## Felis catus UMPS (Uridine 5'-monophosphate synthase)

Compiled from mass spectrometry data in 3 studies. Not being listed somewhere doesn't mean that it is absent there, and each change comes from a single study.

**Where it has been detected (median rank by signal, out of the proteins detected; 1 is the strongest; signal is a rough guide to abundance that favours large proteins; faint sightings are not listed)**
blood serum: no. 690 of 1600 (1 study)
skeletal muscle: no. 1300 of 2100 (1 study)
oocytes: no. 1900 of 3200 (1 study)